**Homo sapiens ENO3 Beta-enolase (entries 1 to 281 of 562)**

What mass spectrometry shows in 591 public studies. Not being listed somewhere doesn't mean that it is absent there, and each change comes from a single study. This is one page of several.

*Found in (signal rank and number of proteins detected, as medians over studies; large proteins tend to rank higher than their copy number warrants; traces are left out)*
- soleus muscle	no. 18 of 4700 (2 studies, 16 to 19)
- anterior lens capsule	no. 29 of 5500 (1 study)
- muscle-tendon tissue	no. 23 of 3000 (1 study)
- retina	no. 20 of 2100 (1 study)
- skeletal muscle fibers	no. 23 of 2200 (7 studies, 14 to 280)
- skeletal muscle	no. 24 of 2100 (17 studies, middle half 20 to 35)
- type 2 skeletal muscle fibers	no. 25 of 1900 (1 study)
- brain organoids (Homo sapiens with Oropouche virus)	no. 50 of 5200 (1 study)
- endometrium	no. 46 of 4000 (1 study)
- trophectoderm-like cells	no. 69 of 8600 (1 study)
- frontal cortex	no. 52 of 4100 (3 studies, 45 to 2900)
- intestinal organoid monolayers (Homo sapiens with microbial community)	no. 70 of 6300 (1 study)
- type 1 skeletal muscle fibers	no. 39 of 1900 (1 study)
- induced hepatocytes	no. 76 of 5900 (1 study)
- tonsil	no. 49 of 2200 (1 study)
- iPSC-derived macrophages	no. 79 of 5300 (3 studies, 77 to 700)
- stem cell-derived cardiomyocyte aggregates	no. 77 of 4000 (1 study)
- OCI cells	no. 69 of 2900 (1 study)
- anus	no. 67 of 2600 (1 study)
- HK-2 cells	no. 92 of 4600 (2 studies, 79 to 100)
- left ventricle	no. 100 of 5000 (5 studies, 58 to 200)
- HFFF-TERT fibroblasts (Homo sapiens with human cytomegalovirus)	no. 110 of 5800 (1 study)
- cardiac organoids	no. 120 of 5200 (2 studies, 110 to 120)
- blood neutrophils	no. 100 of 4100 (5 studies, 70 to 2300)
- right atrium	no. 120 of 5200 (2 studies, 120 to 130)
- interventricular septum	no. 140 of 5400 (1 study)
- head and neck squamous cell carcinoma tumor	no. 180 of 9200 (1 study)
- left atrium	no. 140 of 5300 (1 study)
- brain microvascular endothelial cells	no. 130 of 4100 (3 studies, 100 to 160)
- carotid artery	no. 94 of 2200 (1 study)
- cholangiocytes	no. 180 of 7500 (1 study)
- tear fluid	no. 120 of 3000 (3 studies, 73 to 300)
- pluripotent stem cells	no. 160 of 5600 (1 study)
- ReN-derived astrocytes	no. 100 of 2300 (1 study)
- left ventricle myocardium	no. 120 of 2700 (3 studies, 96 to 190)
- heart left ventricle	no. 130 of 3100 (5 studies, 79 to 180)
- placenta	no. 120 of 2500 (1 study)
- VL-17A cells	no. 210 of 6100 (1 study)
- temporal cortex	no. 200 of 5300 (1 study)
- heart	no. 140 of 2400 (6 studies, 82 to 390)
- myocardium	no. 160 of 2800 (1 study)
- right ventricle myocardium	no. 160 of 2600 (1 study)
- cardiac fibroblasts	no. 200 of 3900 (1 study)
- renal proximal tubular epithelial cells	no. 280 of 7500 (1 study)
- pelvis	no. 240 of 5400 (1 study)
- SiHa cells	no. 130 of 1400 (1 study)
- appendix	no. 150 of 2000 (1 study)
- UPMM2 cells	no. 180 of 3000 (1 study)
- renal proximal tubular epithelial cells (Homo sapiens with BK polyomavirus)	no. 300 of 7500 (1 study)
- urothelial cells	no. 300 of 7500 (1 study)
- gingival crevicular fluid	no. 110 of 880 (1 study)
- urothelial cells (Homo sapiens with BK polyomavirus)	no. 310 of 7500 (1 study)
- C-33 A cells	no. 140 of 1400 (1 study)
- vertebra	no. 340 of 5700 (1 study)
- fibroblasts (Homo sapiens with human cytomegalovirus)	no. 380 of 6600 (1 study)
- NCI-H1650 cells	no. 280 of 3300 (1 study)
- AGS cells	no. 360 of 5300 (3 studies, 310 to 2100)
- iPSC-derived cardiomyocytes	no. 340 of 4600 (8 studies, middle half 200 to 1000)
- occipital artery	no. 340 of 4200 (1 study)
- thyroid	no. 230 of 1900 (3 studies, 190 to 1000)
- semen	no. 220 of 1800 (1 study)
- liver	no. 360 of 4700 (19 studies, middle half 190 to 600)
- right atrial appendage	no. 340 of 3900 (1 study)
- UPMD2 cells	no. 320 of 3200 (1 study)
- neural progenitor cells	no. 380 of 4400 (2 studies, 360 to 390)
- outer annulus fibrosus	no. 230 of 1500 (1 study)
- Jurkat cells	no. 510 of 6300 (8 studies, middle half 280 to 1800)
- TT cells	no. 580 of 8100 (1 study)
- skull	no. 480 of 5100 (1 study)
- cardiac microtissue	no. 390 of 3300 (1 study)
- hepatocytes	no. 400 of 3500 (7 studies, 170 to 720)
- pheochromocytoma cells	no. 420 of 3600 (1 study)
- left atrial appendage	no. 330 of 2200 (1 study)
- BLM cells	no. 630 of 7700 (1 study)
- UPMM3 cells	no. 420 of 3200 (1 study)
- OV81.2 cells	no. 640 of 7200 (1 study)
- ovarian tumor	no. 710 of 8900 (1 study)
- ventricular zone	no. 390 of 2600 (1 study)
- iPSC-derived cardioids	no. 520 of 4600 (1 study)
- primary hepatocytes	no. 560 of 4900 (3 studies, 280 to 1700)
- SW1463 cells	no. 740 of 8600 (1 study)
- NB1 cells	no. 740 of 8300 (2 studies, 98 to 1400)
- blood	no. 380 of 2200 (2 studies, 360 to 390)
- BE(2)-C cells	no. 490 of 3500 (1 study)
- stool	no. 160 of 370 (1 study)
- induced neurons	no. 660 of 5900 (5 studies, 300 to 1600)
- DAOY cells	no. 670 of 5900 (2 studies, 240 to 1100)
- seminal plasma	no. 250 of 780 (1 study)
- dentate gyrus	no. 630 of 4900 (1 study)
- ovary	no. 560 of 3600 (2 studies, 130 to 980)
- urinary bladder	no. 370 of 1600 (1 study)
- amniotic fluid	no. 390 of 1800 (1 study)
- 92-1 cells	no. 510 of 2900 (1 study)
- HMy2.C1R cells	no. 860 of 7700 (1 study)
- MCF10A cells	no. 850 of 7200 (3 studies, 290 to 1100)
- bile	no. 460 of 2000 (2 studies, 310 to 600)
- pelvis bone marrow	no. 760 of 5500 (1 study)
- high-grade glioma	no. 500 of 2300 (1 study)
- NCI-H660 cells	no. 1000 of 9500 (1 study)
- midbrain organoids	no. 840 of 6300 (1 study)
- hepatocyte spheroids	no. 610 of 3200 (3 studies, 460 to 1100)
- lens	no. 340 of 980 (1 study)
- Huh7 xenograft tumor (Homo sapiens with Mus musculus)	no. 740 of 4400 (1 study)
- motor cortex	no. 640 of 3000 (1 study)
- iPSC-derived cardiac cells	no. 980 of 6800 (1 study)
- D283 Med cells	no. 1200 of 9600 (1 study)
- NCI-H1975 cells	no. 1100 of 7900 (1 study)
- Caki-1 cells	no. 580 of 2200 (1 study)
- iPSC-derived myoblasts	no. 950 of 5700 (1 study)
- skull bone marrow	no. 840 of 4300 (1 study)
- LPS141 cells	no. 1000 of 6600 (1 study)
- cortical plate	no. 650 of 2600 (1 study)
- MDA-MB-231 cells	no. 980 of 5800 (12 studies, middle half 670 to 2000)
- skeletal muscle interstitial fluid	no. 250 of 380 (1 study)
- SK-MEL-147 cells	no. 1200 of 8000 (1 study)
- RD cells (Homo sapiens with Enterovirus A71)	no. 680 of 2600 (1 study)
- surgical drain fluid	no. 560 of 1700 (1 study)
- temporal artery	no. 880 of 4200 (1 study)
- adrenal gland	no. 960 of 4900 (2 studies, 210 to 1700)
- melanoma	no. 1100 of 6100 (2 studies, 240 to 1900)
- BT-549 cells	no. 1100 of 6100 (2 studies, 430 to 1700)
- myotubes	no. 690 of 2500 (3 studies, 400 to 840)
- A431 cells	no. 1200 of 8000 (2 studies, 880 to 1600)
- iPSC-derived dopaminergic neurons	no. 1300 of 8800 (1 study)
- induced pluripotent stem cells	no. 1300 of 7900 (10 studies, middle half 440 to 3900)
- A2780 cells	no. 1000 of 4900 (3 studies, 790 to 2300)
- liver microtissues	no. 520 of 1300 (1 study)
- breast cell lines	no. 700 of 2300 (1 study)
- inner annulus fibrosus	no. 460 of 970 (1 study)
- T cells	no. 980 of 4400 (3 studies, 700 to 2000)
- thyroid gland	no. 960 of 4100 (2 studies, 330 to 1600)
- mitral valve	no. 650 of 1900 (2 studies, 460 to 850)
- Hep3B2.1-7 cells	no. 1200 of 6600 (1 study)
- lymph node perfusate	no. 590 of 1500 (1 study)
- metastatic pancreatic ductal adenocarcinoma tumor	no. 1300 of 7000 (1 study)
- oral squamous cell carcinoma	no. 1100 of 4600 (1 study)
- NP/inner annulus fibrosus	no. 510 of 990 (1 study)
- prostate	no. 440 of 720 (1 study)
- feces (microbial community with Homo sapiens)	no. 730 of 1900 (2 studies, 160 to 1300)
- BT-474 cells	no. 1200 of 5400 (2 studies, 52 to 2400)
- hESC-derived organoids	no. 1400 of 7200 (1 study)
- cerebrospinal fluid	no. 640 of 1400 (2 studies, 290 to 980)
- RCC4 cells	no. 1400 of 6300 (1 study)
- MO3.13 cells	no. 740 of 1800 (4 studies, 340 to 1400)
- OECM-1 cells	no. 1400 of 6700 (1 study)
- MD55A3 cells	no. 1500 of 7700 (1 study)
- LM3 cells	no. 1300 of 5300 (1 study)
- JeKo-1 cells	no. 1300 of 5500 (1 study)
- cerebellar cortex	no. 690 of 1500 (1 study)
- subcutaneous adipose tissue	no. 1200 of 4800 (2 studies, 230 to 2200)
- OPM-2 cells	no. 1600 of 8100 (1 study)
- RD cells	no. 1600 of 7700 (2 studies, 28 to 3200)
- HaCaT cells (Homo sapiens with Human alphaherpesvirus 1)	no. 1400 of 5800 (1 study)
- SeAx cells	no. 1100 of 3500 (1 study)
- substantia nigra	no. 1300 of 5000 (2 studies, 90 to 2500)
- meninges	no. 1100 of 3100 (1 study)
- glioblastoma	no. 1300 of 5000 (4 studies, 86 to 2600)
- neuroblastoma cells	no. 540 of 800 (1 study)
- iPSC-derived neurons	no. 1700 of 7500 (4 studies, 900 to 2400)
- myoblasts (Homo sapiens with Zika virus)	no. 1100 of 3300 (1 study)
- myoblasts	no. 1200 of 3400 (1 study)
- PC-3 cells	no. 1700 of 7200 (4 studies, 630 to 4800)
- BJ-5ta cells	no. 1600 of 6400 (1 study)
- RC-K8 cells	no. 1800 of 7800 (1 study)
- Ewing sarcoma xenograft tumors (Homo sapiens with Mus musculus)	no. 1500 of 5600 (1 study)
- drain fluid	no. 800 of 1500 (1 study)
- epiretinal membrane	no. 710 of 1200 (1 study)
- HD-MB03 cells	no. 1400 of 4300 (2 studies, 84 to 2700)
- HFFF-TERT fibroblasts (Homo sapiens with Human betaherpesvirus 5)	no. 1800 of 7000 (2 studies, 1600 to 2000)
- naive pluripotent stem cells	no. 1400 of 4300 (1 study)
- A549 cells	no. 1700 of 6500 (23 studies, middle half 940 to 2400)
- decidua	no. 930 of 1900 (1 study)
- SK-MEL-2 cells	no. 1700 of 6600 (1 study)
- WM239A cells	no. 1800 of 7200 (1 study)
- Hs 578T cells	no. 1600 of 5500 (1 study)
- U2OS cells	no. 1800 of 7000 (8 studies, middle half 1300 to 2700)
- monocyte-derived macrophages	no. 1700 of 5800 (4 studies, 1100 to 3600)
- CD4+CCR6+ T cells	no. 1600 of 5000 (1 study)
- Huh7 cells (Homo sapiens with SARS coronavirus)	no. 1800 of 6500 (1 study)
- A549-hACE2 cells (Homo sapiens with Severe acute respiratory syndrome coronavirus 2)	no. 1800 of 6700 (1 study)
- vertebra bone marrow	no. 1700 of 5400 (1 study)
- sperm	no. 1300 of 3500 (2 studies, 560 to 2100)
- A549-hACE2 cells	no. 1900 of 6700 (1 study)
- EBC-1 cells	no. 1600 of 5000 (2 studies, 1600 to 1700)
- embryonic stem cells	no. 2200 of 9300 (2 studies, 430 to 4000)
- NIH:OVCAR-3 cells	no. 1600 of 4900 (1 study)
- A1847 cells	no. 1500 of 4400 (1 study)
- COR-L24 cells	no. 2100 of 8500 (1 study)
- iPSC-derived podocytes	no. 1400 of 3400 (1 study)
- mature monocyte-derived dendritic cells (Homo sapiens with human herpesvirus 1)	no. 1400 of 3800 (1 study)
- Huh7 cells (Homo sapiens with MERS coronavirus)	no. 1900 of 6900 (1 study)
- SK-N-SH cells (Homo sapiens with West Nile virus)	no. 1300 of 3200 (1 study)
- chorionic villi	no. 940 of 1500 (1 study)
- ES-2 cells	no. 1700 of 4800 (1 study)
- pancreatic cancer cells	no. 1900 of 5900 (2 studies, 1600 to 2100)
- iPSC-derived midbrain dopaminergic neurons	no. 2000 of 6800 (2 studies, 440 to 3600)
- monocyte-derived mature dendritic cells (Homo sapiens with Human alphaherpesvirus 1)	no. 1500 of 3900 (1 study)
- monocyte-derived mature dendritic cells (Homo sapiens with Human alphaherpesvirus 2)	no. 1500 of 3900 (1 study)
- monocyte-derived mature dendritic cells	no. 1600 of 3900 (1 study)
- ACH-3P cells	no. 1300 of 2600 (1 study)
- SK-OV-3 cells	no. 1800 of 4800 (1 study)
- AMO-1 cells	no. 1600 of 3900 (2 studies, 270 to 2900)
- cerebellum	no. 1500 of 3500 (4 studies, 71 to 1900)
- lymph node	no. 1100 of 2000 (1 study)
- ACHN cells	no. 1500 of 3400 (1 study)
- SH-SY5Y cells	no. 2300 of 8000 (10 studies, middle half 710 to 4000)
- SNU-387 cells	no. 2000 of 6300 (2 studies, 77 to 4000)
- cervical squamous cell carcinoma cells	no. 2000 of 6300 (1 study)
- mature monocyte-derived dendritic cells (Homo sapiens with human herpesvirus 2)	no. 1600 of 3800 (1 study)
- liver spheroids	no. 2000 of 5900 (1 study)
- MCF7 cells	no. 1900 of 5400 (9 studies, middle half 500 to 2000)
- cerebral organoids	no. 2100 of 6100 (7 studies, 490 to 4000)
- amnion	no. 1200 of 2100 (1 study)
- kidney tubular epithelial cells	no. 2500 of 9200 (1 study)
- breast	no. 2300 of 7300 (1 study)
- KCNR cells	no. 2500 of 8700 (1 study)
- RPMI-8226 cells	no. 2100 of 6200 (2 studies, 1800 to 2400)
- lung tumor	no. 2000 of 5200 (2 studies, 1700 to 2200)
- visceral adipose tissue	no. 1300 of 2500 (1 study)
- PANC-1 cells	no. 2300 of 7200 (4 studies, 140 to 4900)
- oral squamous cell carcinoma tissue	no. 1100 of 1700 (1 study)
- mature monocyte-derived dendritic cells	no. 1700 of 3800 (1 study)
- thoracic aorta	no. 2300 of 6800 (1 study)
- A549-ACE2 cells	no. 2000 of 5300 (2 studies, 1300 to 2700)
- cancer cell lines	no. 2300 of 6900 (2 studies, 1300 to 3300)
- SW620 cells	no. 2300 of 6800 (3 studies, 200 to 4100)
- HFFF-TERT fibroblasts (Homo sapiens with Vaccinia virus)	no. 2300 of 6900 (2 studies, 690 to 3900)
- LNCaP-abl cells	no. 1200 of 1900 (1 study)
- HFFF-TERT fibroblasts	no. 2400 of 6900 (2 studies, 760 to 3900)
- A549-ACE2 cells (Homo sapiens with Severe acute respiratory syndrome-related coronavirus)	no. 2000 of 4800 (1 study)
- trophoblast stem cells	no. 1900 of 4400 (1 study)
- trigeminal ganglion	no. 1400 of 2300 (1 study)
- NCI-H2030 cells	no. 2200 of 5600 (2 studies, 1400 to 3000)
- MEL202 R625G-DEG cells	no. 2600 of 7900 (1 study)
- pancreatic stellate cells	no. 1900 of 4200 (1 study)
- astrocytes (Homo sapiens with Severe acute respiratory syndrome coronavirus 2)	no. 2200 of 5600 (1 study)
- SK-N-SH cells (Homo sapiens with Severe acute respiratory syndrome coronavirus 2)	no. 2000 of 4600 (1 study)
- MAST109 cells	no. 2700 of 8700 (1 study)
- HepAD38 cells	no. 1900 of 4400 (1 study)
- cerebral cortex	no. 2200 of 5500 (2 studies, 500 to 3900)
- astrocytes (Homo sapiens with Human immunodeficiency virus 1 with Severe acute respiratory syndrome coronavirus 2)	no. 2200 of 5600 (1 study)
- SK-N-SH cells (Homo sapiens with Japanese encephalitis virus)	no. 1700 of 3200 (1 study)
- cortical organoids	no. 2100 of 4800 (1 study)
- KBM-7 cells	no. 2600 of 7500 (1 study)
- articular chondrocytes	no. 2600 of 7200 (1 study)
- Mast97 cells	no. 2800 of 8700 (1 study)
- intermediate monocytes	no. 2000 of 4100 (1 study)
- LUHMES cells	no. 2100 of 4700 (2 studies, 1200 to 3000)
- SGBS preadipocytes	no. 1600 of 2600 (1 study)
- Purkinje cells	no. 1800 of 3400 (1 study)
- A549 cells (Homo sapiens with Human adenovirus C serotype 5)	no. 2300 of 5600 (1 study)
- Merkel cell carcinoma xenograft tumor (Homo sapiens with Mus musculus)	no. 3200 of 11000 (1 study)
- dental plaque (microbial community with Homo sapiens)	no. 1500 of 2500 (1 study)
- A549-ACE2 cells (Homo sapiens with Severe acute respiratory syndrome coronavirus 2)	no. 2300 of 5500 (2 studies, 2200 to 2400)
- medulloblastoma	no. 2800 of 7700 (2 studies, 190 to 5300)
- brainstem organoids	no. 1700 of 3000 (1 study)
- A549 cells (Homo sapiens with Influenza A virus)	no. 2700 of 7100 (4 studies, 1700 to 3800)
- teratoma	no. 1900 of 3400 (1 study)
- colorectal tumor	no. 2900 of 8000 (2 studies, 55 to 5800)
- pancreatic duct-like organoids	no. 2000 of 3900 (1 study)
- SK-N-SH cells	no. 1900 of 3300 (1 study)
- U937 cells	no. 2400 of 5100 (2 studies, 360 to 4400)
- prostate cancer cells	no. 3300 of 9600 (1 study)
- QBI-293 cells	no. 2800 of 7000 (1 study)
- choroid plexus organoids	no. 2700 of 6300 (1 study)
- pleura	no. 2500 of 5500 (1 study)
- LS174T cells	no. 2700 of 6000 (1 study)
- OVSAHO cells	no. 2400 of 5000 (1 study)
- astrocytes	no. 2600 of 5600 (1 study)
- skeletal muscle myotubes	no. 2000 of 3300 (1 study)
- pericytes	no. 2800 of 6500 (1 study)
- HK-2 cells (Homo sapiens with Severe acute respiratory syndrome coronavirus 2)	no. 2300 of 4300 (1 study)
- HepG2 cells	no. 3000 of 7200 (15 studies, middle half 980 to 3700)
- osteoblasts	no. 3000 of 7100 (1 study)
- IMR-90 cells	no. 3000 of 7500 (1 study)
- fibroblasts	no. 3000 of 7000 (2 studies, 1700 to 4300)
- SNU-423 cells	no. 2900 of 6600 (1 study)
- CD34+ hematopoietic stem/progenitor cells	no. 3000 of 7000 (1 study)
- HT-29 cells	no. 3200 of 8300 (2 studies, 2800 to 3700)
- pericytes (Homo sapiens with Severe acute respiratory syndrome coronavirus 2)	no. 2900 of 6500 (1 study)
- H441 cells	no. 3200 of 7700 (2 studies, 1600 to 4800)